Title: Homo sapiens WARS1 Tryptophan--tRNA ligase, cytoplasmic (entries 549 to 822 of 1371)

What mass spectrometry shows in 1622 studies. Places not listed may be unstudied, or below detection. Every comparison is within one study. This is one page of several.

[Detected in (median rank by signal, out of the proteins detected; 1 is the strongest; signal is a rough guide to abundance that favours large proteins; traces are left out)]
right atrial appendage: no. 720 of 3900 (1 study)
retina: no. 740 of 4100 (2 studies, 680 to 790)
granulosa cells: no. 730 of 4000 (4 studies, 530 to 1300)
BT-20 cells: no. 900 of 6000 (2 studies, 480 to 1300)
451Lu cells: no. 730 of 4000 (1 study)
iPSC-derived cortical neurons: no. 860 of 5500 (2 studies, 760 to 960)
induced neurons: no. 890 of 5900 (5 studies, 350 to 1500)
thymus: no. 650 of 3100 (1 study)
786-O cells: no. 510 of 1900 (2 studies, 280 to 740)
gingival fibroblasts (Homo sapiens with Human alphaherpesvirus 1): no. 850 of 5200 (1 study)
HGEK-16 gingival keratinocytes (Homo sapiens with Aggregatibacter aphrophilus with Aggregatibacter actinomycetemcomitans): no. 680 of 3300 (1 study)
RPTEC/TERT1 cells: no. 680 of 3300 (2 studies, 650 to 720)
IMR-90 cells: no. 1000 of 7500 (1 study)
cultured breast cell line: no. 990 of 6900 (1 study)
fibroblasts: no. 900 of 5700 (6 studies, 400 to 1800)
H226 cells: no. 670 of 3100 (1 study)
Huh7 cells: no. 980 of 6900 (13 studies, middle half 820 to 1600)
neural stem cells: no. 1100 of 8400 (2 studies, 1000 to 1100)
HBEC3-KT cells: no. 810 of 4600 (1 study)
SUP-T1 cells: no. 620 of 2700 (2 studies)
ACHN cells: no. 700 of 3400 (1 study)
semen: no. 430 of 1300 (2 studies, 340 to 510)
dermal microvascular endothelial cells: no. 980 of 6700 (2 studies, 240 to 1700)
CD4+CCR6+ T cells: no. 850 of 5000 (1 study)
iPSC-derived cardiomyocyte differentiation culture: no. 790 of 4400 (1 study)
synovial membrane: no. 1000 of 7000 (1 study)
HPNE cells: no. 840 of 4900 (1 study)
peripheral blood AML blasts: no. 890 of 5500 (1 study)
BJ fibroblasts: no. 600 of 2500 (1 study)
imBMEP-A cells: no. 710 of 3500 (1 study)
ECRF24 cells: no. 700 of 3300 (1 study)
GAMG cells: no. 1000 of 7000 (2 studies, 940 to 1100)
skeletal muscle: no. 550 of 2000 (16 studies, middle half 450 to 960)
K029A cells: no. 990 of 6600 (1 study)
podocytes: no. 630 of 2700 (2 studies, 530 to 730)
MM6 cells: no. 940 of 5900 (1 study)
white matter: no. 620 of 2600 (5 studies, 570 to 1100)
HGEK-16 gingival keratinocytes (Homo sapiens with Aggregatibacter actinomycetemcomitans): no. 700 of 3300 (1 study)
leukemic stem/progenitor cells: no. 1100 of 7800 (1 study)
ABC-1 cells: no. 710 of 3300 (1 study)
Caki-2 cells: no. 560 of 2100 (2 studies, 500 to 620)
SK-N-BE(2) cells: no. 1000 of 6600 (2 studies, 790 to 1200)
bladder cancer cell lines: no. 860 of 4900 (1 study)
infrarenal aorta: no. 600 of 2300 (1 study)
kidney: no. 680 of 3100 (8 studies, middle half 460 to 900)
cerebral cortex: no. 910 of 5500 (5 studies, 670 to 1400)
pancreatic neuroendocrine neoplasm: no. 1000 of 7000 (1 study)
astrocytes: no. 790 of 4000 (3 studies, 550 to 820)
red blood cells: no. 350 of 800 (4 studies, 160 to 420)
iPSC-derived midbrain dopaminergic neurons: no. 1000 of 6800 (2 studies, 490 to 1600)
OE33 cells: no. 850 of 4600 (2 studies, 770 to 920)
HSMM-C3 cells: no. 810 of 4100 (1 study)
ME-1 cells: no. 960 of 5800 (1 study)
soleus muscle: no. 860 of 4700 (2 studies, 630 to 1100)
MM.1S cells: no. 950 of 5600 (8 studies, middle half 750 to 1100)
liver metastasis: no. 1100 of 7000 (1 study)
AC16 cells (Homo sapiens with Severe acute respiratory syndrome coronavirus 2): no. 840 of 4400 (1 study)
esophageal epithelium: no. 640 of 2500 (1 study)
SiHa cells: no. 480 of 1400 (1 study)
stem cell-derived cerebral organoids: no. 960 of 5600 (1 study)
Caki-1 cells: no. 600 of 2200 (3 studies, 220 to 740)
jejunal enteroids: no. 1000 of 6700 (1 study)
THP-1 macrophages (Homo sapiens with Vaccinia virus): no. 1100 of 7200 (1 study)
pancreas: no. 770 of 3600 (6 studies, 420 to 3000)
femoral artery: no. 780 of 3600 (1 study)
mural thrombus: no. 540 of 1700 (1 study)
MDA-MB-231-LM2 cells: no. 970 of 5600 (1 study)
NIH:OVCAR-3 cells: no. 910 of 4900 (1 study)
testis: no. 810 of 3900 (2 studies, 440 to 1200)
Burkitt lymphoma tumor: no. 900 of 4900 (1 study)
MNT-1 cells: no. 990 of 5800 (2 studies, 670 to 1300)
platelets: no. 730 of 3100 (7 studies, 530 to 1000)
intestinal organoid monolayers (Homo sapiens with microbial community): no. 1000 of 6300 (1 study)
honeycomb cyst airway: no. 780 of 3500 (1 study)
HGEK-16 gingival keratinocytes: no. 730 of 3100 (1 study)
pancreatic islets: no. 900 of 4700 (3 studies, 800 to 1100)
gastric cancer cell lines: no. 1100 of 7500 (1 study)
breast tumor: no. 750 of 3200 (9 studies, middle half 700 to 840)
LNCaP cells: no. 940 of 5000 (8 studies, middle half 420 to 1000)
HCC38 cells: no. 420 of 960 (1 study)
tear fluid and conjunctival cells: no. 440 of 1100 (1 study)
white blood cells: no. 620 of 2100 (2 studies, 270 to 960)
olfactory bulb: no. 740 of 3000 (2 studies, 430 to 1000)
endometrium: no. 840 of 4000 (1 study)
EGI-1 cells: no. 1000 of 5800 (1 study)
Huh7 xenograft tumor (Homo sapiens with Mus musculus): no. 890 of 4400 (1 study)
interventricular septum: no. 1000 of 5400 (1 study)
HK-2 cells: no. 920 of 4600 (2 studies, 840 to 1000)
mobilized peripheral blood CD34+ cells: no. 1200 of 8300 (1 study)
hematopoietic stem cells: no. 800 of 3500 (1 study)
neuroepithelial stem cells: no. 780 of 3200 (1 study)
myocardium: no. 730 of 2800 (1 study)
meningioma: no. 550 of 1600 (2 studies, 520 to 580)
colon organoids: no. 800 of 3300 (3 studies, 670 to 1600)
CHLA-266 cells: no. 720 of 2700 (1 study)
breast milk: no. 300 of 460 (1 study)
pancreatic ductal adenocarcinoma xenograft (Homo sapiens with Mus musculus): no. 730 of 2800 (1 study)
OMM2.3 cells: no. 800 of 3300 (1 study)
HEK293T cells (Homo sapiens with Human immunodeficiency virus 2): no. 400 of 820 (1 study)
differentiated SH-SY5Y cells: no. 510 of 1300 (1 study)
HFF cells infected with parasites (Toxoplasma gondii with Homo sapiens): no. 880 of 4000 (1 study)
AC16 cells: no. 1100 of 6500 (2 studies)
astrocytes (Homo sapiens with Human immunodeficiency virus 1 with Severe acute respiratory syndrome coronavirus 2): no. 1000 of 5600 (1 study)
CD34+ bone marrow cells: no. 900 of 4100 (1 study)
neuroblastoma cells: no. 730 of 2700 (2 studies, 670 to 790)
enteroids: no. 1100 of 6300 (1 study)
lens: no. 420 of 880 (2 studies, 330 to 520)
epithelium overlying fibroblastic foci: no. 720 of 2500 (1 study)
prostate cancer cells: no. 1200 of 7100 (3 studies, 590 to 1400)
ARPE-19 cells: no. 1200 of 6600 (2 studies, 890 to 1400)
GP2d cells: no. 1100 of 6200 (1 study)
sputum: no. 610 of 1800 (3 studies, 540 to 1100)
hippocampal graft (Homo sapiens with Mus musculus): no. 1300 of 7600 (1 study)
liver spheroids: no. 1100 of 5900 (1 study)
Ewing sarcoma xenograft tumors (Homo sapiens with Mus musculus): no. 1100 of 5600 (1 study)
LN-18 cells: no. 690 of 2300 (1 study)
OE19 cells: no. 820 of 3200 (1 study)
SU.86.86 cells: no. 1300 of 7900 (1 study)
Caco-2 cells: no. 1000 of 4900 (6 studies, 340 to 2300)
C1R cells: no. 690 of 2200 (1 study)
MOLT-4 cells: no. 1100 of 5600 (2 studies)
conventional CD4+ T cells: no. 800 of 3000 (1 study)
PANC-1 and stellate cell co-culture: no. 680 of 2200 (1 study)
anus: no. 740 of 2600 (1 study)
stem cell-derived islets: no. 1000 of 4700 (1 study)
prostate tumor orthograft (Homo sapiens with Mus musculus): no. 800 of 3000 (1 study)
skin: no. 790 of 2900 (13 studies, middle half 590 to 1100)
HEK293A cells: no. 980 of 4400 (1 study)
SNU-423 cells: no. 1200 of 6600 (1 study)
OVCAR-3 cells: no. 1400 of 8700 (2 studies, 540 to 2200)
double-positive cells: no. 1100 of 5800 (1 study)
LOUCY cells: no. 900 of 3600 (1 study)
brainstem: no. 940 of 4000 (1 study)
HepG2 cells: no. 1200 of 6000 (20 studies, middle half 700 to 1600)
RH36 cells: no. 970 of 4300 (1 study)
H1944 cells: no. 770 of 2700 (1 study)
synovial fluid: no. 330 of 490 (1 study)
Flp-In T-REx 293 cells: no. 1400 of 8300 (1 study)
triple-negative breast cancer cells: no. 720 of 2300 (1 study)
telencephalic organoids: no. 1200 of 5900 (1 study)
mammary xenograft tumor (Homo sapiens with Mus musculus): no. 1400 of 8100 (1 study)
Huh7 cells (Homo sapiens with Severe acute respiratory syndrome coronavirus 2): no. 1200 of 5900 (2 studies, 740 to 1600)
regulatory T cells: no. 850 of 3100 (1 study)
U251 cells: no. 1100 of 5400 (3 studies, 960 to 1500)
skeletal muscle fibers: no. 750 of 2400 (4 studies, 650 to 1200)
adrenal gland: no. 1200 of 6300 (3 studies, 960 to 2100)
P12-ICHIKAWA cells: no. 890 of 3300 (1 study)
SK-N-BE(2) cells (Homo sapiens with Human alphaherpesvirus 3): no. 1200 of 5600 (1 study)
iPSC-derived cardiomyocytes: no. 1000 of 4600 (8 studies, middle half 670 to 1200)
HEL cells: no. 1100 of 5500 (1 study)
Mast97 cells: no. 1400 of 8700 (1 study)
lymph node perfusate: no. 600 of 1500 (1 study)
fibroblastic foci: no. 700 of 2000 (2 studies, 580 to 810)
dermal interstitial fluid: no. 560 of 1300 (1 study)
QH cells: no. 930 of 3500 (1 study)
CD3+ T cells: no. 870 of 3100 (1 study)
pancreatic duct-like organoids: no. 1000 of 4200 (1 study)
BT-474 cells: no. 1200 of 5800 (4 studies, 340 to 1900)
gastric tumor stroma: no. 620 of 1500 (1 study)
high-grade glioma: no. 930 of 3500 (2 studies, 840 to 1000)
embryoid bodies: no. 1400 of 7200 (1 study)
blood serum: no. 470 of 890 (2 studies, 300 to 650)
substantia nigra: no. 1100 of 4800 (3 studies, 860 to 1400)
C-33 A cells: no. 590 of 1400 (1 study)
liver: no. 1100 of 4700 (20 studies, middle half 740 to 1400)
UMRC-2 cells: no. 780 of 2400 (1 study)
temporal lobe: no. 990 of 3800 (1 study)
MCF10A cells: no. 940 of 3400 (11 studies, middle half 690 to 1200)
Caco-2 cells (Homo sapiens with Severe acute respiratory syndrome coronavirus 2): no. 1100 of 5100 (4 studies, 950 to 1500)
gingival crevicular fluid: no. 480 of 880 (1 study)
EA.hy926 cells: no. 1400 of 7900 (2 studies, 1000 to 1900)
heart: no. 850 of 2800 (5 studies, 360 to 1400)
cardiac microtissue: no. 940 of 3300 (1 study)
LNCaP AI cells: no. 1300 of 6700 (1 study)
adipocytes: no. 1000 of 3700 (2 studies, 470 to 1500)
MAST109 cells: no. 1500 of 8700 (1 study)
PL45 cells: no. 820 of 2500 (1 study)
small airway: no. 840 of 2600 (1 study)
UM-UC-3 cells: no. 1100 of 4100 (2 studies, 610 to 1500)
SEM cells: no. 1500 of 8100 (1 study)
MDA-MB-436 cells: no. 670 of 1600 (1 study)
blood platelets: no. 730 of 1900 (3 studies, 570 to 1100)
intestinal epithelial cell monolayers: no. 1200 of 5500 (1 study)
carotid atherosclerotic plaque: no. 920 of 3000 (2 studies, 550 to 1300)
HPB-ALL cells: no. 950 of 3200 (1 study)
RERF-LC-KJ cells: no. 960 of 3300 (1 study)
CA1 region of hippocampus: no. 1200 of 5300 (1 study)
SNU-C5 cells (Homo sapiens with Escherichia coli): no. 1600 of 9100 (1 study)
thrombus: no. 710 of 1800 (2 studies, 470 to 950)
pancreatic β-like cell spheroids: no. 820 of 2400 (1 study)
cardiac organoids: no. 1200 of 5200 (2 studies, 1100 to 1400)
cortical neurons: no. 790 of 2200 (1 study)
mature scar: no. 640 of 1400 (1 study)
skin tumor: no. 1400 of 6500 (1 study)
MO3.13 cells: no. 740 of 1800 (4 studies, 460 to 1100)
EBC-1 cells: no. 1200 of 5000 (2 studies, 790 to 1600)
reticulocytes: no. 590 of 1200 (1 study)
neurons: no. 1300 of 5800 (1 study)
brain: no. 1200 of 4500 (4 studies, 630 to 1400)
entorhinal cortex: no. 1200 of 4800 (1 study)
LGG275 astrocytoma cells: no. 1300 of 5300 (1 study)
iPSC-derived neural cells: no. 1600 of 8300 (1 study)
kidney organoids: no. 1100 of 3800 (2 studies, 1000 to 1100)
terminal ileum: no. 680 of 1500 (1 study)
LX-2 cells: no. 1500 of 7300 (2 studies, 1200 to 1800)
differentiated neurons: no. 1000 of 3200 (1 study)
iPSC-derived astrocytes (Homo sapiens with JC polyomavirus): no. 1500 of 7600 (1 study)
gingival crevicular fluid (Homo sapiens with microbial community): no. 880 of 2500 (1 study)
glioblastoma stem cells: no. 1000 of 3400 (1 study)
occipital cortex: no. 1100 of 3800 (1 study)
endometrial stromal cells: no. 640 of 1300 (1 study)
Huh1 cells: no. 1400 of 5900 (2 studies)
MKN45 cells: no. 900 of 2400 (1 study)
trophoblast stem cells: no. 1300 of 5200 (2 studies, 1100 to 1500)
brain organoids (Homo sapiens with Oropouche virus): no. 1300 of 5200 (1 study)
SNU-C5 cells: no. 1600 of 8000 (1 study)
pelvis: no. 1300 of 5400 (1 study)
T24 cells: no. 1000 of 3000 (3 studies, 680 to 1200)
KM12 cells: no. 1400 of 5500 (2 studies, 250 to 2500)
BPH1 cells: no. 730 of 1600 (1 study)
proximal tubular epithelial cells: no. 1500 of 6400 (1 study)
dentate gyrus: no. 1300 of 4900 (1 study)
small intestine epithelium: no. 550 of 890 (1 study)
adipose tissue mast cells: no. 1000 of 3000 (1 study)
HMC3 cells: no. 1700 of 8100 (2 studies, 750 to 2600)
epiretinal membrane: no. 640 of 1200 (1 study)
ERα-CALUX cells: no. 1300 of 4700 (1 study)
dermis: no. 950 of 2500 (2 studies, 840 to 1100)
SKM-1 cells: no. 1500 of 6000 (1 study)
bile duct: no. 1300 of 4600 (1 study)
gastric tumor tissue immune cells: no. 770 of 1600 (1 study)
saliva: no. 580 of 900 (1 study)
adrenal medulla: no. 950 of 2400 (1 study)
leukocytes: no. 570 of 880 (1 study)
SW1710 cells: no. 970 of 2500 (1 study)
cerebellum: no. 1200 of 3700 (5 studies, 650 to 1800)
bone marrow reticulocytes: no. 810 of 1700 (1 study)
IMR-32 cells: no. 1100 of 3200 (1 study)
HFE145 cells: no. 950 of 2400 (1 study)
VM-Cub-1 cells: no. 950 of 2400 (1 study)
NCI-H292 cells: no. 880 of 2000 (1 study)
surgical drain fluid: no. 810 of 1700 (1 study)
H292 cells: no. 810 of 1700 (1 study)
prefrontal cortex: no. 800 of 1600 (3 studies, 300 to 960)
blood plasma: no. 580 of 840 (1 study)
vertebra: no. 1500 of 5700 (1 study)
3D bone model: no. 1200 of 3300 (1 study)
T-ALL cells: no. 1400 of 4800 (2 studies, 800 to 2000)
RCC4 cells: no. 1600 of 6300 (1 study)
epidermis of skin equivalent: no. 1200 of 3700 (1 study)
CHP-212 cells: no. 880 of 1900 (1 study)
kidney tubules: no. 1400 of 5000 (1 study)
ovary: no. 1200 of 3600 (2 studies, 860 to 1600)
colon goblet cells: no. 1700 of 6800 (1 study)
OCI cells: no. 1100 of 2900 (1 study)
prostate tumor xenograft: no. 790 of 1500 (1 study)
induced hepatocytes: no. 1600 of 5900 (1 study)
skin mast cells: no. 1100 of 2900 (1 study)
iPSC-derived dopaminergic neurons: no. 1900 of 8800 (1 study)
seminal vesicle: no. 880 of 1800 (1 study)
KURAMOCHI cells: no. 1500 of 5100 (1 study)
RT-112 cells: no. 1000 of 2600 (2 studies, 540 to 1600)
HCT-15 cells: no. 1600 of 5900 (2 studies, 800 to 2400)
HepaRG cells: no. 980 of 2200 (3 studies, 910 to 1000)
BEAS-2B cells: no. 1000 of 2500 (3 studies, 630 to 1200)
motor cortex: no. 1200 of 3000 (1 study)
bile: no. 950 of 2000 (2 studies, 940 to 960)
perirhinal cortex: no. 1500 of 4900 (1 study)
KCNR cells: no. 2000 of 8700 (1 study)
3D intestinal model: no. 700 of 1100 (1 study)
umbilical cord blood: no. 1000 of 2200 (1 study)
JHOC-5 cells: no. 1800 of 6900 (2 studies, 1100 to 2400)
NCM460 cells: no. 790 of 1300 (1 study)
jejunal enterocytes: no. 1700 of 6200 (1 study)